Title: TG 16:0_36:2

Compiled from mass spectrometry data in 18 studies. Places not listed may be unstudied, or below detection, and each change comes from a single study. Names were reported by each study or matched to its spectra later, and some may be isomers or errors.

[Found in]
* blood plasma (Homo sapiens) [4 studies]
* liver (Mus musculus) [2 studies]
* blood serum (Bos taurus) [1 study]
* melanoma xenograft tumor (Homo sapiens with Mus musculus) [1 study]
* blood serum (Homo sapiens) [1 study]
* adipose stem cells (Homo sapiens) [1 study]
* umbilical cord blood plasma (Homo sapiens) [1 study]
* MCF-7 cells (Homo sapiens) [1 study]
* T-47D cells (Homo sapiens) [1 study]
* feces (Homo sapiens) [1 study]
* A549 cells (Homo sapiens) [1 study]
* T3M4 cells (Homo sapiens) [1 study]
* bone marrow-derived macrophages (Mus musculus) [1 study]
* liver tumor (Mus musculus) [1 study]
* blood plasma (Mus musculus) [1 study]
* liver (Rattus norvegicus) [1 study]

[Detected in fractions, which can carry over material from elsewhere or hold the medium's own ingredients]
* SH-SY5Y cells, endolysosomes (Homo sapiens) [1 study]

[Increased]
* acetylated LDL preload vs untreated [bone marrow-derived macrophages from male C57BL/6J mice]: 13× (n=4)
* TLR2 ligand (48 h) vs untreated [bone marrow-derived macrophages from male C57BL/6J mice]: 2.8× (n=4)
* TLR3 ligand (48 h) vs untreated [bone marrow-derived macrophages from male C57BL/6J mice]: 17× (n=4)
* TLR4 ligand (48 h) vs untreated [bone marrow-derived macrophages from male C57BL/6J mice]: 49× (n=4); this study has 6 more such comparisons
* TLR3 ligand (24 h) vs untreated [bone marrow-derived macrophages differentiated in culture from C57BL/6J mice]: 1.6× (n=4)
* TLR4 ligand (24 h) vs untreated [bone marrow-derived macrophages differentiated in culture from C57BL/6J mice]: 1.7× (n=4)
* TLR2 ligand (48 h) vs untreated [bone marrow-derived macrophages differentiated in culture from C57BL/6J mice]: 3.8× (n=4)
* TLR3 ligand (48 h) vs untreated [bone marrow-derived macrophages differentiated in culture from C57BL/6J mice]: 10× (n=4); this study has 3 more such comparisons
* TLR2 ligand (48 h) vs untreated, wild type [bone marrow-derived macrophages from C57BL/6J mice]: 4.4× (n=4)
* TLR3 ligand (48 h) vs untreated, wild type [bone marrow-derived macrophages from C57BL/6J mice]: 6.7× (n=3)
* TLR4 ligand (48 h) vs untreated, wild type [bone marrow-derived macrophages from C57BL/6J mice]: 13× (n=4)
* TLR2 ligand (48 h) vs untreated, TRIF knockout [bone marrow-derived macrophages from C57BL/6J mice]: 3.9× (n=4); this study has 2 more such comparisons
* TLR2 ligand (48 h) vs untreated [bone marrow-derived macrophages from C57BL/6J mice]: 4.1× (n=4)
* TLR3 ligand (48 h) vs untreated [bone marrow-derived macrophages from C57BL/6J mice]: 20× (n=4)
* TLR4 ligand (48 h) vs untreated [bone marrow-derived macrophages from C57BL/6J mice]: 18× (n=4)
* TLR7 ligand (48 h) vs untreated [bone marrow-derived macrophages from C57BL/6J mice]: 16× (n=4); this study has 2 more such comparisons
* interferon-gamma vs untreated [bone marrow-derived macrophages from C57BL/6J mice, wild-type]: 1.9× (n=4)
* TLR3 ligand vs untreated [bone marrow-derived macrophages from C57BL/6J mice, wild-type]: 5.1× (n=4)
* TLR4 ligand vs untreated [bone marrow-derived macrophages from C57BL/6J mice, wild-type]: 5.4× (n=4)
* TLR4 ligand plus interferon-gamma vs untreated [bone marrow-derived macrophages from C57BL/6J mice, wild-type]: 12× (n=4); this study has 3 more such comparisons
* high fat diet vs control diet, both PBS injected [liver of adult male C57BL/6N mice]: 9.9× (n=4)
* chronic 10% CCl4 vs olive oil control [liver of adult male mice]: 1.6× (n=6)
* giredestrant (1 nM, 7 days) vs DMSO [human MCF-7 breast cancer cells]: 1.6× (n=4)
* palbociclib (200 nM, 7 days) vs DMSO [human MCF-7 breast cancer cells]: 1.8× (n=4)
* giredestrant plus palbociclib (7 days) vs DMSO [human MCF-7 breast cancer cells]: 3× (n=4)

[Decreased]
* giredestrant (1 nM, 7 days) vs DMSO [human T-47D breast cancer cells]: 1.6× (n=4)
* giredestrant plus palbociclib (7 days) vs DMSO [human T-47D breast cancer cells]: 2.6× (n=4)